ZNF217, Zinc finger protein 217, Homo sapiens [O75362] (entries 1 to 193 of 386)

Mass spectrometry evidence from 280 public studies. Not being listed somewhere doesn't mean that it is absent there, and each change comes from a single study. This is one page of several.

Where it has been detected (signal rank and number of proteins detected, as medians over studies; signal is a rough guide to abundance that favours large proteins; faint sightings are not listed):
NCI-H929 cells  rank 120 of 8500 (1 study)
JJN-3 cells  rank 210 of 8400 (1 study)
MCF7 and T47D cells  rank 720 of 7400 (1 study)
OCI-AML3 cells  rank 680 of 4300 (1 study)
RC-K8 cells  rank 1100 of 7800 (1 study)
OCI-Ly1 cells  rank 1100 of 7900 (1 study)
NALM-6 cells  rank 1500 of 8100 (1 study)
embryoid bodies  rank 1600 of 7200 (1 study)
naive pluripotent stem cells  rank 1200 of 4300 (1 study)
LM2 cells  rank 1700 of 7400 (1 study)
BT-20 cells  rank 2000 of 8100 (1 study)
KBM-7 cells  rank 2200 of 7500 (1 study)
trophectoderm-like cells  rank 2500 of 8600 (1 study)
NCI-H1568 cells  rank 2300 of 7200 (1 study)
SK-MEL-28 cells  rank 2800 of 11000 (1 study)
T2 cells  rank 1900 of 4700 (1 study)
BeWo b30 cells  rank 1900 of 4000 (1 study)
SK-BR-3 cells  rank 2200 of 5700 (2 studies, 1700 to 2700)
MCF-7 cells  rank 2200 of 5400 (25 studies, middle half 1800 to 2600)
AMO-1 cells  rank 1500 of 2600 (1 study)
T-ALL cells  rank 2700 of 7500 (1 study)
LS180 cells  rank 3300 of 11000 (1 study)
embryonic stem cells  rank 2600 of 7100 (4 studies, 1700 to 4700)
22Rv1 cells  rank 2600 of 7000 (2 studies, 1200 to 4100)
MD55A3 cells  rank 2800 of 7700 (1 study)
LP-1 cells  rank 2900 of 8100 (1 study)
MV4-11 cells  rank 2700 of 7400 (3 studies, 1800 to 4500)
BT-474 cells  rank 2800 of 7700 (2 studies, 2600 to 3000)
D283 Med cells  rank 3200 of 9600 (1 study)
MM.1S cells  rank 2900 of 7600 (2 studies, 1900 to 3900)
1321N1 cells  rank 3400 of 11000 (1 study)
BT-549 cells  rank 2900 of 7200 (2 studies, 2300 to 3400)
MIA PaCa-2 cells  rank 2600 of 6100 (7 studies, 1200 to 3800)
iPS cells  rank 2900 of 7100 (2 studies, 2200 to 3700)
induced pluripotent stem cells  rank 3100 of 7700 (15 studies, middle half 2300 to 4200)
SEM cells  rank 3200 of 8100 (1 study)
mammary epithelial and breast cancer cell lines  rank 2400 of 4300 (1 study)
HCCLM3 cells  rank 2800 of 5800 (1 study)
K562 cells  rank 3100 of 7000 (4 studies, 2900 to 5700)
MOLT-4 cells  rank 2800 of 5600 (2 studies, 2600 to 2900)
cancer cell lines  rank 3200 of 6900 (2 studies, 2500 to 3900)
fibroblasts (Homo sapiens with Murine respirovirus)  rank 3300 of 7300 (1 study)
SU.86.86 cells  rank 3500 of 7900 (1 study)
OCI-AML2 cells  rank 2600 of 4400 (1 study)
fibroblasts  rank 3400 of 7300 (1 study)
T47D cells  rank 3200 of 6200 (2 studies, 3100 to 3200)
Hs 578T cells  rank 3000 of 5500 (1 study)
hESC-derived organoids  rank 3500 of 7200 (1 study)
SW1990 cells  rank 3500 of 7000 (1 study)
OVCAR-8 cells  rank 3300 of 6300 (2 studies, 3000 to 3600)
A2780 cells  rank 3600 of 7600 (2 studies, 3200 to 4100)
THP-1 cells  rank 3200 of 5900 (5 studies, 2000 to 4300)
OPM-2 cells  rank 3800 of 8100 (1 study)
MDA-MB-468 cells  rank 3500 of 6700 (3 studies, 3300 to 4100)
iPSC-derived cardiomyocytes  rank 4500 of 11000 (1 study)
iPSC-derived neurons  rank 3400 of 6300 (2 studies, 2800 to 4000)
MDA-MB-231 cells  rank 3400 of 6100 (12 studies, middle half 3200 to 4100)
PANC-1 cells  rank 3700 of 7200 (4 studies, 2800 to 4500)
pancreatic cancer cells  rank 3400 of 6300 (3 studies, 1400 to 3700)
HPAC cells  rank 3500 of 6100 (1 study)
HK-2 cells (Homo sapiens with Severe acute respiratory syndrome coronavirus 2)  rank 2900 of 4300 (1 study)
A549 cells (Homo sapiens with Influenza A virus)  rank 4100 of 8600 (3 studies, 3300 to 5700)
HMy2.C1R cells  rank 3900 of 7700 (1 study)
KM12 cells  rank 2900 of 4300 (1 study)
foreskin fibroblasts  rank 3800 of 7200 (1 study)
OECM-1 cells  rank 3700 of 6700 (1 study)
HaCaT cells (Homo sapiens with Human alphaherpesvirus 1)  rank 3500 of 5800 (1 study)
trophoblast stem cells  rank 3000 of 4400 (1 study)
ovarian clear cell carcinoma cells  rank 3600 of 6100 (1 study)
H9 embryonic stem cells  rank 3100 of 4600 (1 study)
Jurkat cells  rank 4000 of 7500 (8 studies, middle half 3400 to 4400)
LS174T cells  rank 3600 of 6000 (1 study)
HCT116 cells  rank 4100 of 7800 (5 studies, 3700 to 4700)
AML cells  rank 3500 of 5700 (1 study)
VCaP cells  rank 3900 of 7100 (1 study)
K029A cells  rank 3800 of 6600 (1 study)
MDA-MB-231-LM2 cells  rank 3500 of 5600 (1 study)
A549 cells (Homo sapiens with Simian adenovirus Y25 with Severe acute respiratory syndrome coronavirus 2)  rank 3800 of 6400 (1 study)
HFFF-TERT fibroblasts (Homo sapiens with human cytomegalovirus)  rank 4100 of 7300 (1 study)
pluripotent stem cells  rank 3600 of 5600 (1 study)
HEK293T cells  rank 3800 of 6300 (4 studies, 2400 to 4900)
iPSC-derived retinal pigment epithelium  rank 4200 of 7600 (1 study)
Ramos cells  rank 4000 of 6800 (1 study)
IMR-90 cells  rank 4400 of 8500 (1 study)
NT2-D1 cells  rank 3300 of 4800 (1 study)
cultured cancer cells  rank 4400 of 8300 (1 study)
colorectal cancer organoids  rank 3800 of 6200 (1 study)
Flp-In T-REx 293 cells  rank 4400 of 8300 (1 study)
HUVEC-CS cells  rank 3800 of 5900 (1 study)
intestinal organoid monolayers (Homo sapiens with microbial community)  rank 3900 of 6300 (1 study)
A375 cells  rank 4100 of 6800 (5 studies, 2200 to 4300)
luminal progenitor cells  rank 3800 of 5800 (1 study)
HT-1080 cells  rank 4600 of 8500 (2 studies, 4200 to 4900)
A549 cells  rank 4400 of 8000 (8 studies, middle half 3500 to 4900)
HEK293 cells  rank 4800 of 9200 (3 studies, 4700 to 6400)
U2OS cells  rank 4500 of 8000 (5 studies, 3300 to 5100)
A431 cells  rank 4500 of 7900 (1 study)
A549-ACE2 cells  rank 4000 of 6300 (1 study)
Huh7 cells  rank 4400 of 7500 (4 studies, 4000 to 4600)
glioblastoma cells  rank 4300 of 7200 (1 study)
HT-29 cells  rank 4800 of 9100 (3 studies, 2000 to 6000)
BLM cells  rank 4500 of 7700 (1 study)
prostate cancer cells  rank 3900 of 5800 (2 studies, 1200 to 6600)
NCI-H1975 cells  rank 4500 of 7900 (1 study)
HAP1 cells  rank 4400 of 7400 (4 studies, 3000 to 6100)
gastric cancer cell lines  rank 4400 of 7500 (1 study)
Huh7 cells (Homo sapiens with MERS coronavirus)  rank 4300 of 6900 (1 study)
CD34+ hematopoietic stem/progenitor cells  rank 4300 of 7000 (1 study)
U937 cells  rank 4500 of 7300 (1 study)
AsPC-1 cells  rank 4300 of 6700 (1 study)
NCI-H2030 cells  rank 4700 of 7900 (1 study)
RCC4 cells  rank 4200 of 6300 (1 study)
Huh7 cells (Homo sapiens with Severe acute respiratory syndrome coronavirus 2)  rank 4600 of 7600 (1 study)
OVCAR-3 cells  rank 4900 of 8700 (2 studies, 4800 to 5100)
Calu-3 cells  rank 4500 of 7400 (1 study)
SK-N-BE(2) cells  rank 4100 of 6000 (1 study)
SK-MEL-2 cells  rank 4300 of 6600 (1 study)
Caco-2 cells  rank 4500 of 6800 (3 studies, 2700 to 4600)
A549-ACE2 cells (Homo sapiens with Severe acute respiratory syndrome coronavirus 2)  rank 4300 of 6300 (1 study)
intestinal organoid monolayers  rank 4400 of 6300 (1 study)
glioma stem cells  rank 4600 of 7000 (1 study)
LPS141 cells  rank 5000 of 8200 (1 study)
Caco-2 cells (Homo sapiens with Severe acute respiratory syndrome coronavirus 2)  rank 4800 of 7400 (1 study)
Huh7 cells (Homo sapiens with SARS coronavirus)  rank 4500 of 6500 (1 study)
DLD-1 cells  rank 5400 of 9300 (2 studies, 5000 to 5800)
TIG-3 cells  rank 4600 of 6700 (1 study)
SK-MEL-147 cells  rank 5000 of 8000 (1 study)
SW480 cells  rank 5300 of 8800 (2 studies, 5000 to 5700)
mesenchymal stem cells  rank 4900 of 7500 (1 study)
HepG2 cells  rank 5100 of 8000 (8 studies, middle half 3900 to 5200)
KYSE-270 cells  rank 5200 of 8300 (1 study)
mammary xenograft tumor (Homo sapiens with Mus musculus)  rank 5200 of 8300 (1 study)
HMC3 cells  rank 5200 of 8100 (2 studies, 4800 to 5500)
RKO cells  rank 4800 of 7000 (1 study)
SH-SY5Y cells  rank 5700 of 9500 (2 studies, 5600 to 5700)
GAMG cells  rank 5000 of 7400 (1 study)
PC-3 cells  rank 5100 of 7600 (3 studies, 4200 to 5600)
Calu-3 cells (Homo sapiens with Severe acute respiratory syndrome coronavirus 2)  rank 5100 of 7400 (1 study)
1BR3-hTERT cells  rank 5100 of 7400 (1 study)
293T cells (Homo sapiens with Severe acute respiratory syndrome coronavirus 2)  rank 5300 of 7600 (1 study)
293T cells  rank 5300 of 7600 (1 study)
HaCaT cells  rank 5600 of 8400 (3 studies, 3500 to 5700)
LNCaP cells  rank 6000 of 8800 (1 study)
Mast97 cells  rank 6100 of 8700 (1 study)
Merkel cell carcinoma xenograft tumor (Homo sapiens with Mus musculus)  rank 6700 of 11000 (1 study)
T-REx-293 cells  rank 6200 of 8900 (1 study)
lymphoma cell lines  rank 6300 of 9100 (1 study)

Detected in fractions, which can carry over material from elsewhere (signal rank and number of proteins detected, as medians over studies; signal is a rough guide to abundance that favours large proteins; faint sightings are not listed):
Huh7 cells, nucleus  rank 890 of 4200 (1 study)
fibroblasts, nucleus  rank 1500 of 6600 (1 study)
fibroblasts, nucleus (Homo sapiens with Murine respirovirus)  rank 1700 of 6600 (1 study)

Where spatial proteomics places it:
nucleus  NCI-H1568 cells, NCI-H1975 cells, NCI-H2009 cells, NCI-H727 cells
nucleosol  HCC827 cells, MCF7 cells, NCI-H322 cells

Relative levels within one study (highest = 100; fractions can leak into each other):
MCF7 cells 100, HCC1569 cells 90, LCC2 cells 73, SK-BR-3 cells 73, down to HCC1187 cells 43
MCF7 cells 100, HCC1419 cells 67, CAL-51 cells 58, BT-20 cells 57, down to T47D cells 41
HCC1599 cells 100, MDA-MB-468 cells 57, HCC1937 cells 57, HCC2157 cells 56, down to MDA-MB-453 cells 40
induced pluripotent stem cells 100, embryoid bodies 81, foreskin fibroblasts 29
induced pluripotent stem cells 100, HT-29 cells 67, RKO cells 15
embryonic stem cells 100, embryoid bodies 61, foreskin fibroblasts 53
embryonic stem cells 100, embryoid bodies 64, foreskin fibroblasts 51
LC4-1 cells 100, P30-OHKUBO cells 96, KARPAS-45 cells 88, MHH-CALL-2 cells 79, down to BE-13 cells 29
KARPAS-45 cells 100, Kasumi-9 cells 79, COG-LL-394h cells 79, MHH-CALL-2 cells 76, down to COG-LL-402h cells 24
SU.86.86 cells 100, KYSE-270 cells 31, COR-L24 cells 25
induced pluripotent stem cells 100, iPSC-derived endothelial cells 3
U2OS cells 100, RPE1 cells 68, HCT116 cells 64, HEK293T cells 41
MCF7 cells 100, A431 cells 20, NCI-H1975 cells 20, BLM cells 19, down to K562 cells 9
MIA PaCa-2 cells 100, PANC-1 cells 29, SW1990 cells 19, HPAC cells 19, down to AsPC-1 cells 12
fractions of neural stem cells: nucleus 100, whole 34, cytosol 13

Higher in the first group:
human 22Rv1 prostate cancer cells vs human RWPE-1 benign prostate epithelial cells | 22Rv1 prostate cancer cells vs benign RWPE-1 cells, both in MEM | 1.7× (n=3)
primary B cells isolated from human peripheral blood and cultured | EBV infection (2 days) vs uninfected | 1.9× (n=3)
primary B cells isolated from human peripheral blood and cultured | EBV infection (4 days) vs uninfected | 1.7× (n=3)
primary B cells isolated from human peripheral blood and cultured | EBV infection (7 days) vs uninfected | 1.5× (n=3)
primary B cells isolated from human peripheral blood and cultured | EBV infection (14 days) vs uninfected | 1.3× (n=3)
colorectal cancer patient-derived organoid cells expanded in culture | interferon gamma (600 ng/ml, 48 h) vs DMSO vehicle control | 1.4× (n=3)
human HEK293T cells | chronic heat stress 39 °C for 1 day vs 37 °C, wild type | 2× (n=3)
human HEK293T cells | chronic heat stress 39 °C for 4 days vs 37 °C, wild type | 1.7× (n=3)
human HFFF-TERT fibroblasts | MG132 (from 2 h after infection) vs no MG132, in vaccinia virus infection at 12 h | 2× (n=3)
human HT-1080 cells | NCGC-6782 (1 µM, 24 h) vs DMSO | 1.6× (n=4)
human induced pluripotent stem cells 201B7 vs human dermal fibroblasts HDF1388 in culture | iPSC 201B7 vs parental dermal fibroblasts | 7.6× (n=3)
human Ff-I01 iPSCs differentiated into hepatocyte-like cells in 2D culture | day 4 of differentiation vs day 0 iPSCs | 2.6× (n=2)
human K029A melanoma cells | chronic BRAF-inhibitor resistant vs parental, both DMSO-treated | 1.3× (n=3)
human LNCaP cells grown in charcoal-stripped serum medium | 10 nM R1881 vs ethanol vehicle | 1.7× (n=3)
human MCF-7 breast cancer cells | human plasma-like medium vs conventional DMEM, both in 2D culture | 1.5× (n=4)
human OE33 oesophageal adenocarcinoma cells | radioresistant OE33R vs parental radiosensitive OE33P | 1.7× (n=4)
human induced pluripotent stem cell-derived retinal pigment epithelium monolayers | 12 h after enzymatic dissociation vs undissociated monolayer | 1.7× (n=3)
human induced pluripotent stem cell-derived retinal pigment epithelium monolayers | 48 h after enzymatic dissociation vs undissociated monolayer | 1.5× (n=3)
human VCaP prostate cancer cells after 2 days in hormone-deprived medium | 1 nM R1881 for 14 h vs DMSO | 1.8× (n=3)
human VCaP prostate cancer cells after 2 days in hormone-deprived medium | 1 nM R1881 for 28 h vs DMSO | 1.8× (n=3)

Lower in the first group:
human 1BR3-hTERT immortalized fibroblasts | 6 Gy irradiation (48 h) vs untreated, in PBRM1 knockout cells | 1.9× (n=2)
human A1847 ovarian cancer cells | dBET6-resistant vs parental | 1.5× (n=4)
human A375 melanoma cells | vemurafenib (24 h) vs untreated | 2.3× (n=3)
human A375 melanoma cells | riboflavin-deficient vs 1 µM riboflavin medium, 144 h | 1.6× (n=5)
human A431 epidermoid carcinoma cells | gefitinib (48 h) vs untreated, both with control siRNA | 1.3× (n=3)
human A431 epidermoid carcinoma cells | gefitinib (48 h) vs untreated, both with BCL6 siRNA | 1.4× (n=3)